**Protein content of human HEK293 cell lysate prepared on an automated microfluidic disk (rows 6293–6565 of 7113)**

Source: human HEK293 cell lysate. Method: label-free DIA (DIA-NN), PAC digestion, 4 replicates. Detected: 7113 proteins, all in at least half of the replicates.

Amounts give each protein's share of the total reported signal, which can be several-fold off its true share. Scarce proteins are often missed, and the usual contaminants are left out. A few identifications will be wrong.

| rank | gene | protein name | abundance (ppm) | seen in |
| --- | --- | --- | --- | --- |
| 6293 | PCDH7 | Protocadherin-7 | 5.4 | 4/4 |
| 6294 | CHCHD5 | Coiled-coil-helix-coiled-coil-helix domain-containing protein 5 | 5.4 | 4/4 |
| 6295 | CAMKV | CaM kinase-like vesicle-associated protein | 5.4 | 4/4 |
| 6296 | PLD2 | Phospholipase D2 | 5.4 | 4/4 |
| 6297 | MEX3C | RNA-binding E3 ubiquitin-protein ligase MEX3C | 5.4 | 4/4 |
| 6298 | NFIA | Nuclear factor 1 A-type | 5.4 | 4/4 |
| 6299 | TMEM38B | Trimeric intracellular cation channel type B | 5.4 | 4/4 |
| 6300 | TOR2A | Torsin-2A | 5.4 | 4/4 |
| 6301 | CDO1 | Cysteine dioxygenase type 1 | 5.4 | 4/4 |
| 6302 | FBXO5 | F-box only protein 5 | 5.3 | 4/4 |
| 6303 | SLC25A14 | Brain mitochondrial carrier protein 1 | 5.3 | 4/4 |
| 6304 | CAPG | Macrophage-capping protein | 5.3 | 4/4 |
| 6305 | TBL1X | F-box-like/WD repeat-containing protein TBL1X | 5.3 | 4/4 |
| 6306 | NUDT8 | Mitochondrial coenzyme A diphosphatase NUDT8 | 5.3 | 4/4 |
| 6307 | TRAPPC10 | Trafficking protein particle complex subunit 10 | 5.3 | 4/4 |
| 6308 | COBLL1 | Cordon-bleu protein-like 1 | 5.3 | 4/4 |
| 6309 | SESTD1 | SEC14 domain and spectrin repeat-containing protein 1 | 5.3 | 4/4 |
| 6310 | SS18L2 | SS18-like protein 2 | 5.3 | 2/4 |
| 6311 | TOPORS | E3 ubiquitin-protein ligase Topors | 5.3 | 4/4 |
| 6312 | COP1 | E3 ubiquitin-protein ligase COP1 | 5.3 | 4/4 |
| 6313 | KPNA5 | Importin subunit alpha-6 | 5.3 | 4/4 |
| 6314 | MASTL | Serine/threonine-protein kinase greatwall | 5.3 | 4/4 |
| 6315 | ZNF581 | Zinc finger protein 581 | 5.3 | 4/4 |
| 6316 | PRR14 | Proline-rich protein 14 | 5.3 | 4/4 |
| 6317 | TATDN2 | 3'-5' RNA nuclease TATDN2 | 5.2 | 4/4 |
| 6318 | TAF1 | Transcription initiation factor TFIID subunit 1 | 5.2 | 4/4 |
| 6319 | HCFC2 | Host cell factor 2 | 5.2 | 3/4 |
| 6320 | C1orf50 | Uncharacterized protein C1orf50 | 5.2 | 4/4 |
| 6321 | TMEM63B | Mechanosensitive cation channel TMEM63B | 5.2 | 4/4 |
| 6322 | INPP5F | Phosphatidylinositide phosphatase SAC2 | 5.2 | 4/4 |
| 6323 | FOXJ3 | Forkhead box protein J3 | 5.2 | 4/4 |
| 6324 | DOCK5 | Dedicator of cytokinesis protein 5 | 5.2 | 4/4 |
| 6325 | CCDC127 | Coiled-coil domain-containing protein 127 | 5.2 | 4/4 |
| 6326 | MRM1 | rRNA methyltransferase 1, mitochondrial | 5.2 | 4/4 |
| 6327 | PJA2 | E3 ubiquitin-protein ligase Praja-2 | 5.2 | 4/4 |
| 6328 | ANKRD40 | Ankyrin repeat domain-containing protein 40 | 5.2 | 4/4 |
| 6329 | ANO10 | Anoctamin-10 | 5.2 | 4/4 |
| 6330 | SH3GL3 | Endophilin-A3 | 5.2 | 4/4 |
| 6331 | THAP4 | Peroxynitrite isomerase THAP4 | 5.2 | 4/4 |
| 6332 | NSD1 | Histone-lysine N-methyltransferase, H3 lysine-36 specific | 5.2 | 4/4 |
| 6333 | RINT1 | RAD50-interacting protein 1 | 5.2 | 4/4 |
| 6334 | TAB3 | TGF-beta-activated kinase 1 and MAP3K7-binding protein 3 | 5.2 | 4/4 |
| 6335 | CHN1 | N-chimaerin | 5.2 | 4/4 |
| 6336 | SLC25A28 | Mitoferrin-2 | 5.2 | 4/4 |
| 6337 | FBXO9 | F-box only protein 9 | 5.2 | 4/4 |
| 6338 | FASTKD1 | FAST kinase domain-containing protein 1, mitochondrial | 5.2 | 4/4 |
| 6339 | LONRF2 | LON peptidase N-terminal domain and RING finger protein 2 | 5.2 | 4/4 |
| 6340 | BBS1 | BBSome complex member BBS1 | 5.1 | 4/4 |
| 6341 | MSANTD2 | Myb/SANT-like DNA-binding domain-containing protein 2 | 5.1 | 4/4 |
| 6342 | SH2D4A | SH2 domain-containing protein 4A | 5.1 | 4/4 |
| 6343 | LSM10 | U7 snRNA-associated Sm-like protein LSm10 | 5.1 | 4/4 |
| 6344 | MTM1 | Myotubularin | 5.1 | 4/4 |
| 6345 | PNMA1 | Paraneoplastic antigen Ma1 | 5.1 | 4/4 |
| 6346 | SENP2 | Sentrin-specific protease 2 | 5.1 | 4/4 |
| 6347 | SMDT1 | Essential MCU regulator, mitochondrial | 5.1 | 4/4 |
| 6348 | SNX8 | Sorting nexin-8 | 5.1 | 4/4 |
| 6349 | RFX7 | DNA-binding protein RFX7 | 5.1 | 4/4 |
| 6350 | FOXP2 | Forkhead box protein P2 | 5.1 | 4/4 |
| 6351 | CASZ1 | Zinc finger protein castor homolog 1 | 5.1 | 4/4 |
| 6352 | ROGDI | Protein rogdi homolog | 5.1 | 4/4 |
| 6353 | RTN4RL2 | Reticulon-4 receptor-like 2 | 5.1 | 4/4 |
| 6354 | SGO1 | Shugoshin 1 | 5.1 | 4/4 |
| 6355 | DNA2 | DNA replication ATP-dependent helicase/nuclease DNA2 | 5.1 | 4/4 |
| 6356 | MFGE8 | Lactadherin | 5 | 4/4 |
| 6357 | PATJ | InaD-like protein | 5 | 4/4 |
| 6358 | ADIPOR1 | Adiponectin receptor protein 1 | 5 | 4/4 |
| 6359 | APOBEC3C | DNA dC->dU-editing enzyme APOBEC-3C | 5 | 4/4 |
| 6360 | INTS6L | Integrator complex subunit 6-like | 5 | 4/4 |
| 6361 | IRS2 | Insulin receptor substrate 2 | 5 | 4/4 |
| 6362 | PAN2 | PAN2-PAN3 deadenylation complex catalytic subunit PAN2 | 5 | 4/4 |
| 6363 | FAM234A | Protein FAM234A | 5 | 4/4 |
| 6364 | GPRC5C | G-protein coupled receptor family C group 5 member C | 5 | 4/4 |
| 6365 | PPP2R5B | Serine/threonine-protein phosphatase 2A 56 kDa regulatory subunit beta isoform | 5 | 4/4 |
| 6366 | PARP16 | Protein mono-ADP-ribosyltransferase PARP16 | 5 | 4/4 |
| 6367 | MITD1 | MIT domain-containing protein 1 | 5 | 4/4 |
| 6368 | VPS8 | Vacuolar protein sorting-associated protein 8 homolog | 5 | 4/4 |
| 6369 | COQ8B | Atypical kinase COQ8B, mitochondrial | 5 | 4/4 |
| 6370 | MALT1 | Mucosa-associated lymphoid tissue lymphoma translocation protein 1 | 5 | 4/4 |
| 6371 | MTSS2 | Protein MTSS 2 | 5 | 4/4 |
| 6372 | ARL13B | ADP-ribosylation factor-like protein 13B | 5 | 4/4 |
| 6373 | FAM98C | Protein FAM98C | 5 | 4/4 |
| 6374 | LARP6 | La-related protein 6 | 5 | 4/4 |
| 6375 | APC | Adenomatous polyposis coli protein | 4.9 | 4/4 |
| 6376 | PBLD | Phenazine biosynthesis-like domain-containing protein | 4.9 | 4/4 |
| 6377 | GID4 | Glucose-induced degradation protein 4 homolog | 4.9 | 4/4 |
| 6378 | MSRA | Mitochondrial peptide methionine sulfoxide reductase | 4.9 | 4/4 |
| 6379 | TTC12 | Tetratricopeptide repeat protein 12 | 4.9 | 4/4 |
| 6380 | CPAP | Centrosomal P4.1-associated protein | 4.9 | 4/4 |
| 6381 | STRADA | STE20-related kinase adapter protein alpha | 4.9 | 4/4 |
| 6382 | LCMT2 | tRNA wybutosine-synthesizing protein 4 | 4.9 | 4/4 |
| 6383 | LDLR | Low-density lipoprotein receptor | 4.9 | 4/4 |
| 6384 | CD46 | Membrane cofactor protein | 4.9 | 4/4 |
| 6385 | HMGXB4 | HMG domain-containing protein 4 | 4.9 | 4/4 |
| 6386 | CHM | Rab proteins geranylgeranyltransferase component A 1 | 4.9 | 4/4 |
| 6387 | RC3H1 | Roquin-1 | 4.9 | 4/4 |
| 6388 | RAD17 | Cell cycle checkpoint protein RAD17 | 4.9 | 4/4 |
| 6389 | BANP | Protein BANP | 4.9 | 4/4 |
| 6390 | APAF1 | Apoptotic protease-activating factor 1 | 4.9 | 4/4 |
| 6391 | HDAC4 | Histone deacetylase 4 | 4.8 | 4/4 |
| 6392 | E2F6 | Transcription factor E2F6 | 4.8 | 4/4 |
| 6393 | CALCOCO1 | Calcium-binding and coiled-coil domain-containing protein 1 | 4.8 | 4/4 |
| 6394 | ZEB2 | Zinc finger E-box-binding homeobox 2 | 4.8 | 4/4 |
| 6395 | CIBAR1 | CBY1-interacting BAR domain-containing protein 1 | 4.8 | 4/4 |
| 6396 | NAXD | ATP-dependent (S)-NAD(P)H-hydrate dehydratase | 4.8 | 3/4 |
| 6397 | RALGPS2 | Ras-specific guanine nucleotide-releasing factor RalGPS2 | 4.8 | 4/4 |
| 6398 | R3HDM2 | R3H domain-containing protein 2 | 4.8 | 4/4 |
| 6399 | ITFG2 | KICSTOR complex protein ITFG2 | 4.8 | 4/4 |
| 6400 | TTC39C | Tetratricopeptide repeat protein 39C | 4.8 | 4/4 |
| 6401 | NUDT15 | Nucleotide triphosphate diphosphatase NUDT15 | 4.8 | 4/4 |
| 6402 | TBC1D22B | TBC1 domain family member 22B | 4.8 | 4/4 |
| 6403 | TAP1 | Antigen peptide transporter 1 | 4.8 | 4/4 |
| 6404 | NANP | N-acylneuraminate-9-phosphatase | 4.8 | 4/4 |
| 6405 | UMAD1 | UBAP1-MVB12-associated (UMA)-domain containing protein 1 | 4.8 | 4/4 |
| 6406 | ANKRD52 | Serine/threonine-protein phosphatase 6 regulatory ankyrin repeat subunit C | 4.8 | 4/4 |
| 6407 | TBX3 | T-box transcription factor TBX3 | 4.8 | 4/4 |
| 6408 | RBPMS2 | RNA-binding protein with multiple splicing 2 | 4.8 | 4/4 |
| 6409 | PLA2G15 | Lysosomal phospholipase A and acyltransferase | 4.8 | 4/4 |
| 6410 | IP6K1 | Inositol hexakisphosphate kinase 1 | 4.7 | 4/4 |
| 6411 | APOBEC3F | DNA dC->dU-editing enzyme APOBEC-3F | 4.7 | 4/4 |
| 6412 | PPP1R3D | Protein phosphatase 1 regulatory subunit 3D | 4.7 | 4/4 |
| 6413 | DPAGT1 | UDP-N-acetylglucosamine--dolichyl-phosphate N-acetylglucosaminephosphotransferase | 4.7 | 4/4 |
| 6414 | CENPO | Centromere protein O | 4.7 | 4/4 |
| 6415 | FLYWCH1 | FLYWCH-type zinc finger-containing protein 1 | 4.7 | 4/4 |
| 6416 | STX2 | Syntaxin-2 | 4.7 | 4/4 |
| 6417 | GIGYF1 | GRB10-interacting GYF protein 1 | 4.7 | 4/4 |
| 6418 | OPTN | Optineurin | 4.7 | 4/4 |
| 6419 | MTG2 | Mitochondrial ribosome-associated GTPase 2 | 4.7 | 4/4 |
| 6420 | TACC2 | Transforming acidic coiled-coil-containing protein 2 | 4.7 | 4/4 |
| 6421 | LGALS3 | Galectin-3 | 4.7 | 4/4 |
| 6422 | MT2A | Metallothionein-2 | 4.7 | 4/4 |
| 6423 | GPCPD1 | Glycerophosphocholine phosphodiesterase GPCPD1 | 4.7 | 4/4 |
| 6424 | SAPCD2 | Suppressor APC domain-containing protein 2 | 4.7 | 4/4 |
| 6425 | ZSWIM8 | Zinc finger SWIM domain-containing protein 8 | 4.7 | 4/4 |
| 6426 | KLHL42 | Kelch-like protein 42 | 4.7 | 4/4 |
| 6427 | TOR1B | Torsin-1B | 4.7 | 4/4 |
| 6428 | MTIF3 | Translation initiation factor IF-3, mitochondrial | 4.6 | 4/4 |
| 6429 | GRIP1 | Glutamate receptor-interacting protein 1 | 4.6 | 4/4 |
| 6430 | TPPP | Tubulin polymerization-promoting protein | 4.6 | 3/4 |
| 6431 | DAB2 | Disabled homolog 2 | 4.6 | 4/4 |
| 6432 | UBR3 | E3 ubiquitin-protein ligase UBR3 | 4.6 | 4/4 |
| 6433 | SERGEF | Secretion-regulating guanine nucleotide exchange factor | 4.6 | 4/4 |
| 6434 | TXN2 | Thioredoxin, mitochondrial | 4.6 | 4/4 |
| 6435 | NFAT5 | Nuclear factor of activated T-cells 5 | 4.6 | 4/4 |
| 6436 | ARHGEF16 | Rho guanine nucleotide exchange factor 16 | 4.6 | 4/4 |
| 6437 | SERPINB9 | Serpin B9 | 4.6 | 4/4 |
| 6438 | LACTB | Serine beta-lactamase-like protein LACTB, mitochondrial | 4.6 | 4/4 |
| 6439 | TMT1B | Thiol S-methyltransferase TMT1B | 4.6 | 4/4 |
| 6440 | CAMK4 | Calcium/calmodulin-dependent protein kinase type IV | 4.6 | 4/4 |
| 6441 | PIBF1 | Progesterone-induced-blocking factor 1 | 4.6 | 4/4 |
| 6442 | TAF1A | TATA box-binding protein-associated factor RNA polymerase I subunit A | 4.6 | 4/4 |
| 6443 | TGFBRAP1 | Transforming growth factor-beta receptor-associated protein 1 | 4.6 | 4/4 |
| 6444 | SLC35A2 | UDP-galactose translocator | 4.6 | 4/4 |
| 6445 | CEP112 | Centrosomal protein of 112 kDa | 4.6 | 4/4 |
| 6446 | RANBP6 | Ran-binding protein 6 | 4.6 | 4/4 |
| 6447 | PLD1 | Phospholipase D1 | 4.6 | 4/4 |
| 6448 | SIK2 | Serine/threonine-protein kinase SIK2 | 4.6 | 4/4 |
| 6449 | SPOP | Speckle-type POZ protein | 4.6 | 4/4 |
| 6450 | MAOA | Amine oxidase [flavin-containing] A | 4.6 | 4/4 |
| 6451 | KCTD9 | BTB/POZ domain-containing protein KCTD9 | 4.6 | 4/4 |
| 6452 | FZR1 | Fizzy-related protein homolog | 4.6 | 4/4 |
| 6453 | STMN3 | Stathmin-3 | 4.6 | 4/4 |
| 6454 | GSDME | Gasdermin-E | 4.6 | 4/4 |
| 6455 | IFT46 | Intraflagellar transport protein 46 homolog | 4.6 | 4/4 |
| 6456 | MAPKAP1 | Target of rapamycin complex 2 subunit MAPKAP1 | 4.6 | 4/4 |
| 6457 | PTPRU | Receptor-type tyrosine-protein phosphatase U | 4.5 | 3/4 |
| 6458 | POLR1H | DNA-directed RNA polymerase I subunit RPA12 | 4.5 | 4/4 |
| 6459 | KIF17 | Kinesin-like protein KIF17 | 4.5 | 4/4 |
| 6460 | SMOC1 | SPARC-related modular calcium-binding protein 1 | 4.5 | 4/4 |
| 6461 | PLCB1 | 1-phosphatidylinositol 4,5-bisphosphate phosphodiesterase beta-1 | 4.5 | 4/4 |
| 6462 | TMEM132A | Transmembrane protein 132A | 4.5 | 4/4 |
| 6463 | EVI5L | EVI5-like protein | 4.5 | 4/4 |
| 6464 | MYO9A | Unconventional myosin-IXa | 4.5 | 4/4 |
| 6465 | CD320 | CD320 antigen | 4.5 | 4/4 |
| 6466 | PKNOX1 | Homeobox protein PKNOX1 | 4.5 | 4/4 |
| 6467 | PLCH1 | 1-phosphatidylinositol 4,5-bisphosphate phosphodiesterase eta-1 | 4.5 | 4/4 |
| 6468 | CDC42BPG | Serine/threonine-protein kinase MRCK gamma | 4.5 | 4/4 |
| 6469 | ZNF8 | Zinc finger protein 8 | 4.5 | 4/4 |
| 6470 | PARP4 | Protein mono-ADP-ribosyltransferase PARP4 | 4.5 | 4/4 |
| 6471 | RTEL1 | Regulator of telomere elongation helicase 1 | 4.5 | 4/4 |
| 6472 | NADK | NAD kinase | 4.5 | 4/4 |
| 6473 | CCDC82 | Coiled-coil domain-containing protein 82 | 4.5 | 4/4 |
| 6474 | ITGB5 | Integrin beta-5 | 4.4 | 4/4 |
| 6475 | MCM9 | DNA helicase MCM9 | 4.4 | 4/4 |
| 6476 | DPY19L1 | Protein C-mannosyl-transferase DPY19L1 | 4.4 | 4/4 |
| 6477 | CARD19 | Caspase recruitment domain-containing protein 19 | 4.4 | 4/4 |
| 6478 | PKMYT1 | Membrane-associated tyrosine- and threonine-specific cdc2-inhibitory kinase | 4.4 | 4/4 |
| 6479 | SNX11 | Sorting nexin-11 | 4.4 | 4/4 |
| 6480 | BRCA2 | Breast cancer type 2 susceptibility protein | 4.4 | 4/4 |
| 6481 | LARP1B | La-related protein 1B | 4.4 | 4/4 |
| 6482 | ARMC5 | Armadillo repeat-containing protein 5 | 4.4 | 4/4 |
| 6483 | SCYL3 | Protein-associating with the carboxyl-terminal domain of ezrin | 4.4 | 4/4 |
| 6484 | DCAF10 | DDB1- and CUL4-associated factor 10 | 4.4 | 4/4 |
| 6485 | MAP3K2 | Mitogen-activated protein kinase kinase kinase 2 | 4.4 | 4/4 |
| 6486 | SPIRE1 | Protein spire homolog 1 | 4.3 | 4/4 |
| 6487 | ECT2 | Protein ECT2 | 4.3 | 4/4 |
| 6488 | KAT2B | Histone acetyltransferase KAT2B | 4.3 | 4/4 |
| 6489 | VPS13D | Intermembrane lipid transfer protein VPS13D | 4.3 | 4/4 |
| 6490 | USP12 | Ubiquitin carboxyl-terminal hydrolase 12 | 4.3 | 4/4 |
| 6491 | MAP4K3 | Mitogen-activated protein kinase kinase kinase kinase 3 | 4.3 | 4/4 |
| 6492 | MTMR2 | Phosphatidylinositol-3,5-bisphosphate 3-phosphatase MTMR2 | 4.3 | 4/4 |
| 6493 | EFNB3 | Ephrin-B3 | 4.3 | 4/4 |
| 6494 | ZNF627 | Zinc finger protein 627 | 4.3 | 4/4 |
| 6495 | RASA1 | Ras GTPase-activating protein 1 | 4.3 | 4/4 |
| 6496 | DENND4B | DENN domain-containing protein 4B | 4.3 | 4/4 |
| 6497 | EXOG | Nuclease EXOG, mitochondrial | 4.3 | 4/4 |
| 6498 | USP54 | Ubiquitin carboxyl-terminal hydrolase 54 | 4.3 | 4/4 |
| 6499 | DHRS13 | Dehydrogenase/reductase SDR family member 13 | 4.3 | 4/4 |
| 6500 | ANKMY2 | Ankyrin repeat and MYND domain-containing protein 2 | 4.3 | 4/4 |
| 6501 | BRMS1 | Breast cancer metastasis-suppressor 1 | 4.3 | 4/4 |
| 6502 | ZNF711 | Zinc finger protein 711 | 4.3 | 4/4 |
| 6503 | ESCO2 | N-acetyltransferase ESCO2 | 4.3 | 4/4 |
| 6504 | NECTIN1 | Nectin-1 | 4.3 | 4/4 |
| 6505 | FAM83D | Protein FAM83D | 4.2 | 4/4 |
| 6506 | FEZ2 | Fasciculation and elongation protein zeta-2 | 4.2 | 4/4 |
| 6507 | ORC1 | Origin recognition complex subunit 1 | 4.2 | 4/4 |
| 6508 | TLK1 | Serine/threonine-protein kinase tousled-like 1 | 4.2 | 4/4 |
| 6509 | TEFM | Transcription elongation factor, mitochondrial | 4.2 | 4/4 |
| 6510 | KLC1 | Kinesin light chain 1 | 4.2 | 4/4 |
| 6511 | FBN2 | Fibrillin-2 | 4.2 | 4/4 |
| 6512 | GPBP1 | Vasculin | 4.2 | 4/4 |
| 6513 | ATG101 | Autophagy-related protein 101 | 4.2 | 4/4 |
| 6514 | HSP90AB4P | Putative heat shock protein HSP 90-beta 4 | 4.2 | 4/4 |
| 6515 | PMM1 | Phosphomannomutase 1 | 4.2 | 4/4 |
| 6516 | MED13L | Mediator of RNA polymerase II transcription subunit 13-like | 4.2 | 4/4 |
| 6517 | SHKBP1 | SH3KBP1-binding protein 1 | 4.2 | 4/4 |
| 6518 | EPB41L1 | Band 4.1-like protein 1 | 4.2 | 4/4 |
| 6519 | VPS26C | Vacuolar protein sorting-associated protein 26C | 4.2 | 4/4 |
| 6520 | CENPP | Centromere protein P | 4.2 | 4/4 |
| 6521 | ZMYND11 | Zinc finger MYND domain-containing protein 11 | 4.2 | 4/4 |
| 6522 | AIG1 | Androgen-induced gene 1 protein | 4.2 | 4/4 |
| 6523 | ULBP3 | UL16-binding protein 3 | 4.2 | 4/4 |
| 6524 | RHBDD2 | Rhomboid domain-containing protein 2 | 4.1 | 4/4 |
| 6525 | C19orf12 | Protein C19orf12 | 4.1 | 4/4 |
| 6526 | TBC1D12 | TBC1 domain family member 12 | 4.1 | 4/4 |
| 6527 | ZNF184 | Zinc finger protein 184 | 4.1 | 4/4 |
| 6528 | TMEM59 | Transmembrane protein 59 | 4.1 | 4/4 |
| 6529 | PBX3 | Pre-B-cell leukemia transcription factor 3 | 4.1 | 4/4 |
| 6530 | RBKS | Ribokinase | 4.1 | 4/4 |
| 6531 | SLX4 | Structure-specific endonuclease subunit SLX4 | 4.1 | 4/4 |
| 6532 | CUEDC1 | CUE domain-containing protein 1 | 4.1 | 4/4 |
| 6533 | FOXJ2 | Forkhead box protein J2 | 4.1 | 4/4 |
| 6534 | TMEM223 | Transmembrane protein 223 | 4.1 | 4/4 |
| 6535 | NCBP2AS2 | Protein NCBP2AS2 | 4.1 | 4/4 |
| 6536 | CPEB4 | Cytoplasmic polyadenylation element-binding protein 4 | 4.1 | 4/4 |
| 6537 | CCDC90B | Coiled-coil domain-containing protein 90B, mitochondrial | 4.1 | 4/4 |
| 6538 | GTF2H1 | General transcription factor IIH subunit 1 | 4.1 | 4/4 |
| 6539 | ITGAV | Integrin alpha-V | 4.1 | 4/4 |
| 6540 | TMEM167A | Protein kish-A | 4.1 | 4/4 |
| 6541 | CDC42EP2 | Cdc42 effector protein 2 | 4.1 | 4/4 |
| 6542 | FIZ1 | Flt3-interacting zinc finger protein 1 | 4.1 | 4/4 |
| 6543 | TRIM71 | E3 ubiquitin-protein ligase TRIM71 | 4.1 | 4/4 |
| 6544 | PEX13 | Peroxisomal membrane protein PEX13 | 4.1 | 4/4 |
| 6545 | C16orf87 | UPF0547 protein C16orf87 | 4.1 | 4/4 |
| 6546 | CCDC32 | Coiled-coil domain-containing protein 32 | 4.1 | 4/4 |
| 6547 | KLHL36 | Kelch-like protein 36 | 4 | 4/4 |
| 6548 | BCL2L2 | Bcl-2-like protein 2 | 4 | 4/4 |
| 6549 | JMY | Junction-mediating and -regulatory protein | 4 | 4/4 |
| 6550 | TPST2 | Protein-tyrosine sulfotransferase 2 | 4 | 4/4 |
| 6551 | PPP1R18 | Phostensin | 4 | 4/4 |
| 6552 | TTC33 | Tetratricopeptide repeat protein 33 | 4 | 4/4 |
| 6553 | FAM234B | Protein FAM234B | 4 | 4/4 |
| 6554 | MAP3K21 | Mitogen-activated protein kinase kinase kinase 21 | 4 | 4/4 |
| 6555 | SENP7 | Sentrin-specific protease 7 | 4 | 4/4 |
| 6556 | ZNF358 | Zinc finger protein 358 | 4 | 4/4 |
| 6557 | DAAM1 | Disheveled-associated activator of morphogenesis 1 | 4 | 4/4 |
| 6558 | SRF | Serum response factor | 4 | 4/4 |
| 6559 | ARB2A | Cotranscriptional regulator ARB2A | 4 | 4/4 |
| 6560 | SUGCT | Succinyl-CoA:glutarate CoA-transferase | 4 | 4/4 |
| 6561 | ZFYVE26 | Zinc finger FYVE domain-containing protein 26 | 4 | 4/4 |
| 6562 | ODF2 | Outer dense fiber protein 2 | 4 | 4/4 |
| 6563 | VMP1 | Vacuole membrane protein 1 | 4 | 4/4 |
| 6564 | SQLE | Squalene monooxygenase | 4 | 4/4 |
| 6565 | RPGR | X-linked retinitis pigmentosa GTPase regulator | 4 | 4/4 |